Effect of the TDO2 inhibitor 680C91 on attached human MDA-MB-453 breast cancer cell metabolites at 48 h

680C91 is a selective inhibitor of tryptophan 2,3-dioxygenase (TDO2), one of the enzymes that convert tryptophan to N-formylkynurenine at the start of the kynurenine pathway; it does not block IDO1. Attached MDA-MB-453 breast cancer cells grown with 13C-labelled tryptophan were treated with 10 µM 680C91 or DMSO for 48 hours. Cell extracts were measured by positive-mode LC-MS.

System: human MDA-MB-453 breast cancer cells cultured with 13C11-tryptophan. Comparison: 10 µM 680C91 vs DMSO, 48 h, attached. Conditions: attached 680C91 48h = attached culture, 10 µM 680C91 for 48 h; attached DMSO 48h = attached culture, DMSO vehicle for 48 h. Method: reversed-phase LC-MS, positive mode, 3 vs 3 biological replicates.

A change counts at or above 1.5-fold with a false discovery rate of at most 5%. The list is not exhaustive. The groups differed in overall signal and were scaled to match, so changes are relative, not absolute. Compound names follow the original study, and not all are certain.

Of 80 compounds compared, none was higher and 2 lower in “attached 680C91 48h” than in “attached DMSO 48h”.

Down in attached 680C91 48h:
molecule	fold	q
Kynurenine	11-fold	0.0001
N-Formylkynurenine	3.4-fold	0.01

Both N-formylkynurenine and kynurenine, the first two products of tryptophan oxidation, decrease, consistent with TDO2 carrying much of the kynurenine-pathway flux in these cells.